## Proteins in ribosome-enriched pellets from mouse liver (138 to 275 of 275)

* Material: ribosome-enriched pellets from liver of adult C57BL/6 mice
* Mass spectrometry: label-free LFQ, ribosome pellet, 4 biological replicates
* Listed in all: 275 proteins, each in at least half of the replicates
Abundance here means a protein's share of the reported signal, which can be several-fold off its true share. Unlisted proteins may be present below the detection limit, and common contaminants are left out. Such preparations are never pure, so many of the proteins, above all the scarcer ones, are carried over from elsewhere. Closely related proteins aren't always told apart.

138. Acly; 0.2%
139. Rpl35a; 0.2%
140. Aox3; 0.2%, detected in 3 of 4
141. Mat1a; 0.19%
142. H1-4; 0.19%
143. Ppib; 0.19%
144. Serbp1; 0.18%, detected in 2 of 4
145. Eef2; 0.18%
146. Csad; 0.18%, detected in 3 of 4
147. Nmt1; 0.18%
148. Ugp2; 0.17%
149. Hnrnpk; 0.17%
150. Acaa1a/Acaa1b; 0.17%, detected in 3 of 4
151. Rps12; 0.17%, detected in 3 of 4
152. Gys2; 0.17%, detected in 2 of 4
153. Glul; 0.17%, detected in 3 of 4
154. Scp2; 0.17%, detected in 3 of 4
155. Acox1; 0.17%, detected in 3 of 4
156. Sds; 0.16%, detected in 3 of 4
157. Ugt2b1; 0.16%
158. Ywhaz; 0.16%, detected in 3 of 4
159. Cyp2e1; 0.16%
160. Eef1d; 0.15%, detected in 3 of 4
161. Aldh8a1; 0.15%
162. Fau; 0.15%, detected in 2 of 4
163. Hal; 0.15%, detected in 3 of 4
164. Rps26; 0.15%, detected in 2 of 4
165. Gpx1; 0.15%, detected in 3 of 4
166. Eif3c; 0.15%
167. Cyp3a11; 0.14%, detected in 2 of 4
168. Slc27a5; 0.14%
169. Reep6; 0.14%, detected in 3 of 4
170. Hsp90aa1; 0.14%, detected in 3 of 4
171. Fh; 0.14%, detected in 3 of 4
172. Hnrnpa3; 0.14%, detected in 3 of 4
173. Tubb2a; 0.14%
174. Rps27; 0.14%, detected in 3 of 4
175. Pura; 0.14%
176. Ugdh; 0.14%
177. Calr; 0.13%
178. Rrbp1; 0.13%, detected in 3 of 4
179. Cyp2c29; 0.13%
180. Ugt1a1; 0.13%
181. Akr1c6; 0.12%, detected in 3 of 4
182. Pgm1; 0.12%, detected in 3 of 4
183. Ddx5; 0.11%, detected in 3 of 4
184. Pkm; 0.11%, detected in 3 of 4
185. Hnrnpa2b1; 0.11%
186. Ddt; 0.11%
187. Psma5; 0.11%, detected in 3 of 4
188. Rpl36; 0.11%
189. Psmb4; 0.11%, detected in 3 of 4
190. Dpys; 0.11%
191. Aldoa; 0.1%, detected in 2 of 4
192. Aadac; 0.1%, detected in 3 of 4
193. Npm1; 0.1%, detected in 3 of 4
194. Pygm; 0.099%, detected in 3 of 4
195. Pdia6; 0.097%, detected in 3 of 4
196. Tmt1b; 0.097%
197. Hnrnpab; 0.096%, detected in 3 of 4
198. Rpl34; 0.095%, detected in 2 of 4
199. Xdh; 0.095%
200. Mup11; 0.094%, detected in 3 of 4
201. Psmb6; 0.092%
202. Apoa1; 0.091%, detected in 2 of 4
203. Psmb2; 0.086%
204. Akr1a1; 0.086%
205. Slc27a2; 0.085%
206. Eprs1; 0.084%, detected in 3 of 4
207. Hnrnpm; 0.08%, detected in 3 of 4
208. Tuba4a; 0.078%, detected in 3 of 4
209. Cyp2d26; 0.078%, detected in 3 of 4
210. Tcp1; 0.075%, detected in 3 of 4
211. Pzp; 0.074%
212. Comt; 0.074%, detected in 2 of 4
213. Btf3; 0.073%, detected in 3 of 4
214. Cltc; 0.071%, detected in 2 of 4
215. Alyref/Alyref2; 0.071%, detected in 3 of 4
216. Krt8; 0.071%, detected in 3 of 4
217. Decr1; 0.07%, detected in 3 of 4
218. Acat2; 0.07%, detected in 2 of 4
219. Rpl27a; 0.068%, detected in 2 of 4
220. Eif3h; 0.067%, detected in 3 of 4
221. Usp10; 0.067%, detected in 3 of 4
222. FAM120A; 0.066%, detected in 3 of 4
223. Aco1; 0.066%, detected in 3 of 4
224. Elavl1; 0.063%, detected in 3 of 4
225. Cyp1a2/Cyp1a1; 0.061%, detected in 2 of 4
226. Serpina3k; 0.057%, detected in 2 of 4
227. Pbld1; 0.056%, detected in 2 of 4
228. Pgk1; 0.055%, detected in 3 of 4
229. Naca; 0.051%, detected in 2 of 4
230. Aldh2; 0.051%, detected in 2 of 4
231. Por; 0.05%, detected in 2 of 4
232. Eef1b; 0.048%, detected in 2 of 4
233. Pym1; 0.047%, detected in 2 of 4
234. Fmr1; 0.046%, detected in 2 of 4
235. Tkt; 0.046%, detected in 2 of 4
236. Pah; 0.044%, detected in 2 of 4
237. Psma6; 0.043%, detected in 2 of 4
238. Lap3; 0.042%, detected in 2 of 4
239. Krt18; 0.042%, detected in 2 of 4
240. Mttp; 0.042%, detected in 2 of 4
241. Syncrip; 0.042%, detected in 2 of 4
242. Eif4a1; 0.04%, detected in 2 of 4
243. Eif3l; 0.04%, detected in 2 of 4
244. Ehhadh; 0.038%, detected in 2 of 4
245. Rtcb; 0.038%, detected in 2 of 4
246. Cct8; 0.037%, detected in 2 of 4
247. Psmb1; 0.036%, detected in 2 of 4
248. Cyp2d9; 0.036%, detected in 2 of 4
249. C3; 0.034%, detected in 2 of 4
250. G3bp2; 0.034%, detected in 2 of 4
251. Cyb5r3; 0.033%, detected in 2 of 4
252. Fga; 0.033%, detected in 2 of 4
253. Spr; 0.032%, detected in 2 of 4
254. Farsa; 0.032%, detected in 2 of 4
255. Psmb5; 0.031%, detected in 2 of 4
256. Hgd; 0.03%, detected in 2 of 4
257. Fgg; 0.03%, detected in 2 of 4
258. H1-0; 0.029%, detected in 2 of 4
259. Ttc36; 0.029%, detected in 2 of 4
260. Ptms; 0.028%, detected in 2 of 4
261. Eif3i; 0.027%, detected in 2 of 4
262. Rars1; 0.027%, detected in 2 of 4
263. Prdx4; 0.027%, detected in 2 of 4
264. Pdia4; 0.027%, detected in 2 of 4
265. Alad; 0.026%, detected in 3 of 4
266. Ppa1; 0.025%, detected in 2 of 4
267. Rbm47; 0.024%, detected in 2 of 4
268. Hnrnph1; 0.024%, detected in 2 of 4
269. Prpf19; 0.023%, detected in 2 of 4
270. Mif; 0.022%, detected in 2 of 4
271. Canx; 0.019%, detected in 2 of 4
272. Cbr1; 0.018%, detected in 2 of 4
273. Rpl37a; 0.017%, detected in 2 of 4
274. Clta; 0.016%, detected in 2 of 4
275. Myh9; 0.011%, detected in 2 of 4